## Transport and Golgi organization protein 1 homolog (CELE_T22C1.6) in Caenorhabditis elegans [Q22666]

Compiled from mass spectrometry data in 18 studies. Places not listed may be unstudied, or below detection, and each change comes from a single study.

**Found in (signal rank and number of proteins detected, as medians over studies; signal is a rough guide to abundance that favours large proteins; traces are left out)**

whole animal [no. 1300 of 5000 (3 studies, 510 to 1500)]
young adult [no. 1400 of 5200 (2 studies, 1200 to 1600)]
larva [no. 1400 of 3300 (1 study)]
whole organism [no. 1600 of 4100 (6 studies, 1100 to 2200)]
whole body [no. 2100 of 5100 (4 studies, 1500 to 2400)]
gonad [no. 1600 of 2700 (1 study)]

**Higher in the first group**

L3 larvae (exiting dauer) vs dauer larvae, in whole daf-2(e1370) mutant Caenorhabditis elegans larvae: 5.6-fold (n=3)
added Hsp17 vs no added chaperone, in soluble fraction of lysate from non-synchronized hsp-17 deletion Caenorhabditis elegans heated at 37 °C: 1.6-fold (n=4)

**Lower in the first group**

day 15 vs day 1 of adulthood, wild type, in whole adult C. elegans worms: 1.6-fold (n=4)
adult day 12 vs adult day 2, both control RNAi, in whole adult Caenorhabditis elegans worms fed E. coli HT115: 1.5-fold (n=5)

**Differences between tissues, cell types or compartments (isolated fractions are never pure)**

gonad vs intestine, tissue pooled from five worms, in Caenorhabditis elegans: quantified only in gonad, 5 worms (n=4)